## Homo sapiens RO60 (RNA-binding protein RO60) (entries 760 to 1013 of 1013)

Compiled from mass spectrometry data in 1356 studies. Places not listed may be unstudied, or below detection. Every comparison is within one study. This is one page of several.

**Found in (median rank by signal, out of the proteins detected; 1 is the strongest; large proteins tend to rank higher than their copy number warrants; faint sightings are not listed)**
hepatocyte spheroids — rank 1900 of 3200 (3 studies, 1600 to 2100)
melanoma tumor — rank 1800 of 2700 (1 study)
colorectal adenoma — rank 2400 of 5200 (2 studies, 2100 to 2800)
HFF cells infected with parasites (Toxoplasma gondii with Homo sapiens) — rank 2200 of 4000 (1 study)
muscle-tendon tissue — rank 1900 of 3000 (1 study)
SUIT-2 cells — rank 1700 of 2500 (1 study)
hepatocytes — rank 2200 of 4100 (7 studies, 1500 to 2900)
amniotic fluid cells — rank 1800 of 2700 (1 study)
OE33 cells — rank 2400 of 4600 (2 studies, 1600 to 3100)
bile duct — rank 2400 of 4600 (1 study)
HK-2 cells (Homo sapiens with Severe acute respiratory syndrome coronavirus 2) — rank 2400 of 4300 (1 study)
U2OS cells — rank 3000 of 6700 (12 studies, middle half 2600 to 3300)
sensorimotor cortex — rank 2100 of 3200 (1 study)
motor cortex — rank 2100 of 3000 (1 study)
skeletal muscle — rank 2100 of 3200 (3 studies, 1400 to 2400)
SW480 and SW620 cells — rank 2300 of 3700 (1 study)
middle temporal gyrus — rank 2200 of 3200 (1 study)
ABC-1 cells — rank 2300 of 3300 (1 study)
NCI-H23 cells — rank 3000 of 5400 (2 studies, 1200 to 4700)
hippocampus — rank 2600 of 4200 (3 studies, 2300 to 3200)
CA1 region of hippocampus — rank 3000 of 5300 (1 study)
CaOV3 cells — rank 2900 of 5000 (1 study)
perirhinal cortex — rank 2900 of 4900 (1 study)
soleus muscle — rank 2800 of 4700 (2 studies, 2200 to 3400)
cultured adipocytes — rank 3200 of 6000 (1 study)
OV231 cells — rank 3500 of 7200 (1 study)
colon goblet cells — rank 3500 of 6800 (1 study)
PEO1 cells — rank 3500 of 6300 (1 study)
EBC-1 cells — rank 3700 of 7100 (1 study)
entorhinal cortex — rank 3200 of 4800 (1 study)
transplanted colon organoids — rank 3200 of 4700 (1 study)
germinal vesicle oocytes — rank 3700 of 6000 (1 study)
2-cell embryo — rank 3900 of 6100 (1 study)

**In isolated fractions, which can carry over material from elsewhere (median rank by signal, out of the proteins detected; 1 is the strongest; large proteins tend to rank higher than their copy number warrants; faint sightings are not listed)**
fibroblasts, cytosol (Homo sapiens with Murine respirovirus) — rank 350 of 5900 (1 study)
fibroblasts, cytosol — rank 360 of 6100 (1 study)
retina, lysis buffer extract — rank 400 of 4400 (1 study)
K562 cells, NP-40-soluble fraction — rank 440 of 5400 (1 study)
LS1034 cells, culture medium — rank 520 of 5700 (1 study)
colorectal cancer cell lines, culture medium — rank 440 of 4100 (1 study)
AMO-1 cells, cell surface — rank 360 of 2600 (1 study)
SW480 cells, culture medium — rank 520 of 5100 (1 study)
IMR-90 cells, insoluble fraction — rank 640 of 7300 (1 study)
LNCaP cells, extracellular vesicles — rank 490 of 3800 (1 study)
K562 cells, lysosomes — rank 500 of 3700 (1 study)
HIPEC cells, extracellular vesicles — rank 400 of 2200 (1 study)
Huh7 cells, cytoplasm — rank 640 of 5700 (1 study)
lung cancer cell lines, culture medium — rank 550 of 4100 (1 study)
MIA PaCa-2 cells, soluble fraction — rank 380 of 2000 (1 study)
K562 cells, lysosomal insoluble fraction — rank 520 of 3600 (1 study)
pancreatic cancer cell lines, culture medium — rank 570 of 4100 (1 study)
SUIT-2 cells, culture medium — rank 390 of 1900 (1 study)
MDA-MB-231 cells, culture medium — rank 480 of 2800 (2 studies, 450 to 510)
angular gyrus, sarkosyl-insoluble fraction — rank 570 of 4000 (1 study)
HEK293 cells, culture medium — rank 320 of 1300 (1 study)
HEK293 cells, cytosol — rank 530 of 3500 (1 study)
MHCC97L cells, culture medium — rank 300 of 1100 (1 study)
cancer-associated fibroblasts, culture medium — rank 580 of 4100 (1 study)
engineered vascular tissue, soluble extract — rank 830 of 8100 (1 study)
glioblastoma cells, culture medium — rank 450 of 2300 (1 study)
kidney organoids, cellular fraction — rank 610 of 4100 (1 study)
metastatic melanoma tissue, extracellular vesicles — rank 770 of 6000 (1 study)
brain microvascular endothelial cells, culture medium — rank 420 of 1700 (1 study)
pancreatic ductal adenocarcinoma cells, secretome — rank 560 of 3100 (1 study)
RPMI 8226 cells, cell surface — rank 600 of 3400 (1 study)
cerebral cortex, sarkosyl-insoluble fraction — rank 450 of 1800 (1 study)
HIPEC cells, extracellular vesicles (Homo sapiens with Human betaherpesvirus 5) — rank 500 of 2300 (1 study)
HEK293F cells, cytoplasm — rank 800 of 5700 (1 study)
fetal cortex cerebroids, cellular CHAPS-soluble fraction — rank 570 of 2700 (1 study)
pancreatic stellate cells, cell surface — rank 470 of 1800 (1 study)
T128 cells, cell surface — rank 600 of 2800 (1 study)
HCT116 cells, culture medium — rank 560 of 2400 (1 study)
MCF-7 cells, extracellular vesicles — rank 520 of 2000 (1 study)
MDA-MB-231 cells, sheddome supernatant — rank 540 of 2100 (1 study)
foreskin fibroblasts, cytoplasm — rank 930 of 5900 (1 study)
kidney organoids, extracellular matrix — rank 730 of 3500 (1 study)
colorectal cancer organoids, culture medium — rank 770 of 3700 (1 study)
HPDE cells, culture medium — rank 560 of 2000 (1 study)
HEK293F cells, cytosol — rank 700 of 2900 (1 study)
RKO cells, culture medium — rank 620 of 2200 (1 study)
HNSCC cell lines, culture medium — rank 720 of 3000 (1 study)
MDA-MB-468 cells, culture medium — rank 650 of 2400 (1 study)
mesenchymal stromal cells, extracellular vesicles — rank 620 of 2200 (1 study)
MEG-01 cells, secretome — rank 650 of 2300 (1 study)
MDA-MB-231 cells, cytosol — rank 880 of 4200 (1 study)
HBEC34-KT cells, culture medium — rank 990 of 5000 (1 study)
retina, RIPA buffer extract — rank 940 of 4600 (1 study)
L363 cells, cell surface — rank 770 of 3000 (1 study)
HEK293 cells, soluble fraction — rank 940 of 4300 (1 study)
BLaER1 cells, chromatin — rank 990 of 4800 (1 study)
iPSC-derived astrocytes, extracellular vesicles — rank 870 of 3600 (1 study)
HCT116 cells, cytoplasm — rank 820 of 3200 (1 study)
spinal cord, synaptoneurosomes — rank 1100 of 5500 (1 study)
iPSC-derived cortical neurons, insoluble fraction — rank 860 of 3200 (1 study)
HEK293T cells, microsomes — rank 1200 of 6400 (1 study)
nasal epithelial cells, mucus — rank 980 of 4000 (1 study)
HCT116 cells, nucleus — rank 1100 of 4700 (1 study)
hippocampus, lysis buffer extract — rank 1100 of 4300 (1 study)
A549 cells, late endosomes (Homo sapiens with Influenza A virus) — rank 1400 of 7200 (1 study)
ASC52telo cells, extracellular vesicles — rank 1000 of 3700 (1 study)
LAPC-4 cells, extracellular vesicles — rank 1300 of 5600 (1 study)
iPSC-derived astrocytes, extracellular vesicles (Homo sapiens with JC polyomavirus) — rank 1000 of 3600 (1 study)
bronchial epithelial cells, mucus — rank 1100 of 4000 (1 study)
fibroblasts, nucleus — rank 1400 of 6600 (1 study)
BEAS-2B cells, cytoplasm — rank 1100 of 3800 (1 study)
fibroblasts, nucleus (Homo sapiens with Murine respirovirus) — rank 1500 of 6600 (1 study)
iPSC-derived cardiac fibroblast matrix, decellularized extracellular matrix — rank 1400 of 5700 (1 study)
brain white matter, myelin — rank 1200 of 4600 (1 study)
IMR-90 cells, soluble fraction — rank 1700 of 7100 (1 study)
engineered vascular tissue, ECM-enriched extract (guanidine) — rank 1900 of 7800 (1 study)

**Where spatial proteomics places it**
cytosol — Flp-In 293 cells, HFFF2 cells, SGBS preadipocytes, iPSC-CMs, CFBE41o- cells, A549 cells

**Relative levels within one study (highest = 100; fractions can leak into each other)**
PC-3 cells 100, ABC-1 cells 25, RERF-LC-KJ cells 7
RKO cells 100, induced pluripotent stem cells 81, HT-29 cells 55
EBV B lymphoblastoid cells cell surface 100, RS4;11 cells cell surface 79, BEL-1 cells cell surface 43, SUP-B15 cells cell surface 36, down to SEM cells cell surface 14
HEL92.1.7 cells 100, ME-1 cells 80, SET-2 cells 67, OCI-AML3 cells 59, down to ML-2 cells 26
MN-60 cells 100, ALL-SIL cells 77, COG-LL-402h cells 74, TALL-104 cells 74, down to A3 cells 38
COR-L24 cells 100, TT cells 70, SU.86.86 cells 36, KYSE-270 cells 27
SK-N-AS cells 100, HEK293T cells 89, CAL-33 cells 46, Jurkat cells 45
HEK293T cells 100, HCT116 cells 97, RPE1 cells 81, U2OS cells 22
SNU-182 cells 100, Hep3B cells 53, HepG2 cells 51, PLC/PRF/5 cells 49, down to HuH-6 cells 19
K562 cells 100, SK-MEL-147 cells 83, SK-MEL-2 cells 72, MCF7 cells 45, down to LPS141 cells 35
LNCaP cells 100, K562 cells 81, RKO cells 76, HepG2 cells 68, down to U2OS cells 13
SNU-182 cells 100, Hep3B cells 53, HepG2 cells 51, PLC/PRF/5 cells 49, down to Huh-6 cells 19
KURAMOCHI cells 100, OVSAHO cells 45, A2780 cells 45, ES-2 cells 40, down to JHOC-5 cells 17
reticulocytes 100, bone marrow reticulocytes 80
K562 cells 100, MOLM-16 cells 78, NOMO-1 cells 48
fractions of HEK293T cells: whole 100, microsomes 92, REEP5-positive ER membrane vesicles 54
fractions of HEK293T cells: whole 100, microsomes 77, SEC61b-positive ER membrane vesicles 47
fractions of MDA-MB-231 cells: large extracellular vesicles 100, blebbisomes 84, motile vesicles 68, small extracellular vesicles 45

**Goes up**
PeS-9 (4 µM, 48 h) vs DMSO vehicle — human 22Rv1 prostate cancer cells — 1.5× (n=3)
22Rv1 prostate cancer cells vs benign RWPE-1 cells, both in MEM — human 22Rv1 prostate cancer cells vs human RWPE-1 benign prostate epithelial cells — 1.7× (n=3)
actinomycin D + nutlin-3a vs untreated — human A549 lung carcinoma cells (lysate) — 2.9× (n=3)
triple-negative breast tumor vs matched adjacent non-tumor tissue — surgically resected breast tissue from patients with triple-negative breast cancer — 1.5× (n=9)
SARS-CoV-2 infection (24 h) vs mock — human Calu-3 cells — 1.4× (n=3)
day 43 vs day 0 of differentiation — human cerebral organoids derived from stem cells — 1.6× (n=4)
day 70 vs day 0 of differentiation — human cerebral organoids derived from stem cells — 1.8× (n=4)
day 120 vs day 0 of differentiation — human cerebral organoids derived from stem cells — 2× (n=4)
cortical organoids (IDMA medium) vs undifferentiated iPSCs — 10-week cortical organoids differentiated from human induced pluripotent stem cells vs human induced pluripotent stem cells (UCLiOO017-A-1 line) — 2.6× (n=3)
cortical organoids (BrainPhys medium) vs undifferentiated iPSCs — 10-week cortical organoids differentiated from human induced pluripotent stem cells vs human induced pluripotent stem cells (UCLiOO017-A-1 line) — 1.6× (n=3)
30 days of differentiation vs undifferentiated stem cells — human neocortex-derived neuroepithelial stem cell cultures — 1.8× (n=3)
60 days of differentiation vs undifferentiated stem cells — human neocortex-derived neuroepithelial stem cell cultures — 1.7× (n=3)
90 days of differentiation vs undifferentiated stem cells — human neocortex-derived neuroepithelial stem cell cultures — 1.6× (n=3)
120 days of differentiation vs undifferentiated stem cells — human neocortex-derived neuroepithelial stem cell cultures — 2.2× (n=2)
embryoid body differentiation vs undifferentiated stem cells — embryoid bodies differentiated from human H9 embryonic stem cells vs human H9 embryonic stem cells — 1.4× (n=3)
14 days on 3D PDMS scaffolds vs day 0 — CD34-positive hematopoietic stem cells from mobilized peripheral blood of healthy donors, expanded in vitro — 1.5× (n=4)
HNF4A SUMO consensus motif mutant (K365R, D367A) vs wild type, at day 9 — hepatic progenitor cells (day 9 of differentiation) derived from human embryonic stem cells — 1.6× (n=4)
differentiation time point 10 vs time point 1 — human iPSC-derived NGN2-induced glutamatergic neurons — 2.2× (n=2)
day 2 vs day 0 of neuronal differentiation — H9 human embryonic stem cells differentiating into induced neurons by NGN2 induction — 1.4× (n=2)
day 4 vs day 0 of neuronal differentiation — H9 human embryonic stem cells differentiating into induced neurons by NGN2 induction — 1.6× (n=2)
day 6 vs day 0 of neuronal differentiation — H9 human embryonic stem cells differentiating into induced neurons by NGN2 induction — 1.8× (n=2)
day 8 vs day 0 of neuronal differentiation — H9 human embryonic stem cells differentiating into induced neurons by NGN2 induction — 1.7× (n=2); this study has 2 more such comparisons
9 days of differentiation vs undifferentiated iPSCs — human iPSC-derived NGN2-induced glial-free excitatory neurons (igNeurons) differentiated from iPSCs — 1.6× (n=3)
day 7 of neuronal induction vs undifferentiated iPSCs — human iPSC-derived cells carrying doxycycline-inducible NGN2, cultured feeder-free — 2× (n=3)
day 14 of neuronal induction vs undifferentiated iPSCs — human iPSC-derived cells carrying doxycycline-inducible NGN2, cultured feeder-free — 1.8× (n=3)
iPSC-derived endothelial cells (day 21) vs undifferentiated iPSCs — human iPSC-derived endothelial cells vs human induced pluripotent stem cells — 2.3× (n=3)
day 17 of differentiation vs day 0 — human induced pluripotent stem cells differentiated into keratinocytes in culture — 1.7× (n=5)
day 3 of neuronal differentiation vs undifferentiated iPSCs — human KOLF2.1J iPSCs differentiated into neurons in culture — 1.5× (n=5)
day 7 of neuronal differentiation vs undifferentiated iPSCs — human KOLF2.1J iPSCs differentiated into neurons in culture — 1.8× (n=5)
day 10 of neuronal differentiation vs undifferentiated iPSCs — human KOLF2.1J iPSCs differentiated into neurons in culture — 1.7× (n=5)
day 14 of neuronal differentiation vs undifferentiated iPSCs — human KOLF2.1J iPSCs differentiated into neurons in culture — 1.8× (n=5)
PUM2 siRNA vs non-targeting siRNA — human KGN granulosa tumor cells — 1.5× (n=3)
hepatocellular carcinoma tumor vs matched adjacent non-tumor tissue — liver tissue of hepatocellular carcinoma patients — 1.7× (n=8)
lymphocyte-rich hepatocellular carcinoma vs adjacent normal tissue — formalin-fixed paraffin-embedded liver tissue from patients with hepatocellular carcinoma — 1.5× (n=13)
LNCaP prostate cancer cells vs benign RWPE-1 cells, both in MEM — human LNCaP prostate cancer cells vs human RWPE-1 benign prostate epithelial cells — 1.7× (n=3)
day 21 neural stem cells vs day 0 iPSCs — 3D neural stem cell spheroids derived from human SBAD2 iPSCs by neural induction vs human SBAD2 induced pluripotent stem cells — 2.2× (n=5)
pancreatoblastoma vs normal — formalin-fixed paraffin-embedded pancreas tissue from people — 1.8× (n=9)
5 uM brequinar (7 days) vs DMSO — human PaTu-8902 pancreatic cancer cells — 1.4× (n=3)
ZNF217 knockout vs wild type — human RC-K8 lymphoma cell clones — 1.5× (n=4)
day 8 vs day 0 of neuronal induction, 2D culture — human ReNcell neural stem cells differentiated into neurons — 1.7× (n=2)
day 18 vs day 0 of neuronal induction, 2D culture — human ReNcell neural stem cells differentiated into neurons — 1.5× (n=2)
day 8 vs day 0 of neuronal induction, 3D culture — human ReNcell neural stem cells differentiated into neurons — 1.4× (n=2)
abrocitinib 4 weeks vs before treatment, lesional skin — skin tape strips from adults with moderate-to-severe atopic dermatitis, abrocitinib arm — 2.3× (n=11)
8 days vs 0 min of differentiation — human pluripotent stem cells differentiating into cerebral organoids — 1.4× (n=4)
SW620 vs SW480 cells — human SW620 colorectal adenocarcinoma cells vs human SW480 colorectal adenocarcinoma cells — 1.3× (n=3)
semantic dementia vs non-demented controls — laser-microdissected grey matter of temporal cortex from human post-mortem brain — 1.6× (n=22)
2% DMSO vs N2B27 medium without DMSO — human naive pluripotent stem cells differentiated in 2D culture toward trophectoderm — 1.5×

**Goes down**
EBV infection (2 days) vs uninfected — primary B cells isolated from human peripheral blood and cultured — 1.4× (n=3)
EBV infection (4 days) vs uninfected — primary B cells isolated from human peripheral blood and cultured — 1.7× (n=3)
EBV infection (7 days) vs uninfected — primary B cells isolated from human peripheral blood and cultured — 1.6× (n=3)
EBV infection (14 days) vs uninfected — primary B cells isolated from human peripheral blood and cultured — 1.5× (n=3)
EBV infection (28 days) vs uninfected — primary B cells isolated from human peripheral blood and cultured — 1.7× (n=3)
L37AY40A mutant anastellin (30 µM, 24 h) vs untreated — conditioned basal media from primary human coronary artery smooth muscle cells — quantified only in control (n=3)
USP18 knockout vs wild type, both treated with IFN — human HAP1 cells — 1.5× (n=3)
IFNα2a vs untreated, in USP18 knockout — human HAP1 cells — 1.7× (n=3)
MARCHF6 knockout vs non-targeting control — human HEK293T cells — 1.3× (n=3)
narciclasine (24 h) vs DMSO — human HMC3 microglial cells — 1.8× (n=3)
FAM134A/B/C, TEX264 and CCPG1 quintuple knockout vs wild type — day-12 induced neurons derived from human H9 embryonic stem cells — 1.4× (n=3)
day 4 of differentiation vs day 0 iPSCs — human Ff-I01 iPSCs differentiated into hepatocyte-like cells in 2D culture — 1.3× (n=2)
day 7 of differentiation vs day 0 iPSCs — human Ff-I01 iPSCs differentiated into hepatocyte-like cells in 2D culture — 1.5× (n=3)
day 17 of differentiation vs day 0 iPSCs — human Ff-I01 iPSCs differentiated into hepatocyte-like cells in 2D culture — 3× (n=2)
day 21 of differentiation vs day 0 iPSCs — human Ff-I01 iPSCs differentiated into hepatocyte-like cells in 2D culture — 1.7× (n=3)
MALAT1 knockdown vs negative control — human LM3 hepatocellular carcinoma cells — 1.6× (n=3)
MDA-MB-231 triple-negative breast cancer cells vs non-tumorigenic MCF-10A cells — human MDA-MB-231 breast cancer cells vs human MCF-10A breast epithelial cells — 1.5× (n=9)
CD44 siRNA knockdown vs control — human MDA-MB-468 breast cancer cells — 1.4× (n=3)
CAF-induced MDSC vs immature dendritic cells — monocyte-derived myeloid cells from healthy human blood donors — 1.7× (n=3)
7 days after wounding vs 1 day after wounding — full-thickness skin biopsies from leg wounds of healthy older adults — 1.4× (n=14)
DON vs untreated — human U1 promonocytic cells latently infected with HIV-1 — 1.5× (n=3)
DON plus prostratin vs untreated — human U1 promonocytic cells latently infected with HIV-1 — 1.5× (n=3)
TNF plus Smac mimetic plus IDN-6556 (7 h) vs untreated — culture supernatant of human U937 cells — 2.1× (n=4)
DON vs untreated — human U937 promonocytic cells — 1.4× (n=3)
DON plus prostratin vs untreated — human U937 promonocytic cells — 1.4× (n=3)
reconditioning with whole blood vs decellularized — tissue-engineered human veins — 1.3× (n=15)

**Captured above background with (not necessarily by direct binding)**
FLAG-SPSB1 pull-down vs empty vector pull-down — anti-FLAG pull-downs from human 293FT cells — 6.3× (n=4)
SL2.7 hairpin RNA pull-down vs beads alone — RNA pull-downs with HBV PRE hairpin SL2.7 RNA from human epithelial cell lysate vs RNA pull-downs with beads alone from human epithelial cell lysate — 210× (n=2)
SpCas9-Flag pull-down vs negative control pull-down — anti-FLAG pull-downs from human DU145 cells — 2.1× (n=3)
wild-type HA-N-MYC pull-down vs control pull-down — anti-HA pull-downs from human HEK293 cells — 16× (n=2)
P44L HA-N-MYC pull-down vs control pull-down — anti-HA pull-downs from human HEK293 cells — 15× (n=2)
Strep-TDP-43ΔCR pull-down vs untagged TDP-43ΔCR control — Strep-Tactin pull-downs from TDP-43 knockout human HEK293 cells expressing TDP-43 lacking the conserved region (ΔCR) — quantified only in Strep-TDP-43ΔCR (n=3)
Strep-TDP-43 pull-down vs untagged TDP-43 control — Strep-Tactin pull-downs from TDP-43 knockout human HEK293 cells expressing wild-type TDP-43 — quantified only in Strep-TDP-43 WT (n=3)
SH-SZT2 pull-down (starved) vs SH-GFP pull-down — anti-Strep pull-downs from human HEK293 Flp-In T-REx cells inducibly expressing SH-tagged bait — 7.7× (n=6)
RAB5C-SAMM50 split-TurboID vs SAMM50 C-terminal half alone, steady state — streptavidin pull-downs of biotinylated proteins from human HEK293 cells expressing split-TurboID constructs — quantified only in RAB5C-SAMM50 split (n=3)
AMP-Rlig1 pull-down vs bead control, menadione-treated cells — pull-downs with recombinant AMP-Rlig1 from lysates of human HEK293 Rlig1-knockout cells vs pull-downs with beads alone from lysates of human HEK293 Rlig1-knockout cells — 4.2× (n=3)
H1.2 pull-down vs empty beads — Strep-Tactin pull-downs from human HEK293T cell lysate — 22× (n=3)
H1.2 pull-down vs beads only — Strep-tag pull-downs from human HEK293T cell lysate with recombinant H1.2 bait vs Strep-tag pull-downs from human HEK293T cell lysate with no bait protein — 12× (n=3)
GFP-TRIB3 N-terminal deletion pull-down vs GFP alone — anti-GFP pull-downs from human HEK293T cells transiently expressing GFP-fusion proteins — 6.8× (n=3)
Strep-Nsp8 (with Nsp7) pull-down vs mock-transfected control pull-down — Strep pull-downs from human HEK293T cells — quantified only in Strep-Nsp8 with Nsp7 (n=3)
FAM134C homodimer pull-down vs Venus fragments alone — anti-GFP pull-downs from human HEK293T cells transiently expressing split-Venus fragments — 2.1× (n=3)
anti-GFP vs anti-IgG pull-down, cells expressing mRFP-Q74 and GFP — immunoprecipitates from human HEK293T cells — 2.8× (n=3)
anti-GFP vs anti-IgG pull-down, cells expressing mRFP-Q74 and GFP-SPP — immunoprecipitates from human HEK293T cells — 3.1× (n=3)
EGFP-SEPT6 with RID-CA pull-down vs empty vector control — anti-EGFP pull-downs from human HEK293T cells — quantified only in SEPT6 + RID-CA (n=3)
EGFP-SEPT6 with RID-WT pull-down vs empty vector control — anti-EGFP pull-downs from human HEK293T cells — quantified only in SEPT6 + RID-WT (n=3)
EGFP-SEPT6-4KR with RID-WT pull-down vs empty vector control — anti-EGFP pull-downs from human HEK293T cells — quantified only in SEPT6-4KR + RID-WT (n=3)
AIFM1-HA pull-down vs mock — anti-HA pull-downs from human HEK293T AIFM1 knockout cells — 3× (n=4)
Pt1 RNA bait pull-down vs scrambled RNA bait pull-down — RNA bait pull-downs on oligo(dT) beads from human HEK293T cell lysate — 3.5× (n=3)
probe BG135 pull-down vs control beads — streptavidin bead pull-downs from lysate of human INA-6 myeloma cells — 3.2× (n=3)
anti-ORF1p pull-down vs mouse IgG pull-down — pull-downs from Krukenberg carcinoma tumor tissue (ovary) of a patient, second affinity capture set with RNasin — quantified only in anti-ORF1p (n=3)

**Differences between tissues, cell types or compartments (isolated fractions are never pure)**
late vs early endosomes, infected without amphotericin B — Homo sapiens A549 cells — 1.9× higher (n=3)
density fraction 4 (endo-lysosomal-enriched EVs) vs fraction 1 (plasma membrane-enriched EVs) — extracellular vesicles isolated by density gradient from postmortem brain tissue of individuals with Alzheimer's disease — 2× lower (n=8)
nucleus vs cytosol, resting cells — Homo sapiens CD4+ T cells — 2.3× lower (n=3)
membrane/organelle fraction vs cytosol, resting cells — Homo sapiens CD4+ T cells — 1.4× lower (n=3)
nucleus vs cytoplasm in mock-infected cells — Homo sapiens cultured cells — 3.5× lower (n=4)
non-vesicular fraction vs small EVs — conditioned medium of human DiFi colorectal cancer cells grown in a 3D hollow-fiber bioreactor — quantified only in Non-vesicular (n=4)
fibroblastic foci vs IPF alveoli — laser-capture microdissected formalin-fixed lung tissue from humans — 5.2× lower (n=12)
nuclear vs cytoplasmic fraction, mock-infected — Homo sapiens foreskin fibroblasts — 8.3× lower (n=3)
nuclear fraction vs cytoplasmic fraction — Homo sapiens HEK293F cells — 3.3× lower (n=4)
hepatic stellate cells vs hepatocytes — Homo sapiens — 2.5× higher (n=3)
HT-29 cells vs iPSCs — Homo sapiens — 1.4× lower (n=3)
Huh-7 Lunet hepatoma cells vs HEK293 cells — Homo sapiens — 2× lower (n=4)
hiPS cells vs HEK293 cells, both carrying inducible KRAB-dCas9 — Homo sapiens — 1.6× lower (n=3)
KURAMOCHI vs OVSAHO cells — Homo sapiens — 2.1× higher (n=6)
KURAMOCHI vs NIHOVCAR3 cells — Homo sapiens — 3.6× higher (n=6)
KURAMOCHI vs CAOV3 cells — Homo sapiens — 5× higher (n=6)
liver sinusoidal endothelial cells vs hepatocytes — Homo sapiens — 2.5× higher (n=3)
MoVes vs small EVs — extracellular vesicles from human MDA-MB-231 breast cancer cells — 1.6× higher (n=3)
monocytes vs CD8+ T cells — Homo sapiens — 1.8× lower (n=4)
nucleus vs whole cell input — human neural stem cells — 1.9× lower (n=4)
nucleus vs cytosol — human neural stem cells — 1.9× lower (n=4)
hSYN1::dTomato+ neurons vs SOX2::EGFP+ progenitors at day 90 — Homo sapiens — 1.4× lower (n=3)
SCC-25 cells vs HSC-6 cells — Homo sapiens — 3.2× higher (n=3)

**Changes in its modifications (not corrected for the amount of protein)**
K216 acetylation (P10155): MS-275 (3 µM, 24 h) vs untreated — human HAP1 cells — 1.7× higher (n=3)
K312 ubiquitination (GlyGly-Lys) (P10155): SARS-CoV-2 infection (24 h) vs mock — human A549-ACE2 cells — 2.6× higher (n=4)
S19 phosphorylation (P10155): okadaic acid vs untreated — human retinal pigment epithelial cells — 2.6× higher (n=3)
S19 phosphorylation (P10155): DYRK1A(WT)-SFB overexpression vs parental — human RPE-1 retinal pigment epithelial cells — 2.7× lower (n=4)
S19 phosphorylation (P10155): kinase-dead DYRK1A(K188R)-SFB vs wild-type DYRK1A-SFB overexpression — human RPE-1 retinal pigment epithelial cells — 2.1× higher (n=4)
S4 phosphorylation (P10155): okadaic acid vs untreated — human retinal pigment epithelial cells — 1.6× higher (n=3)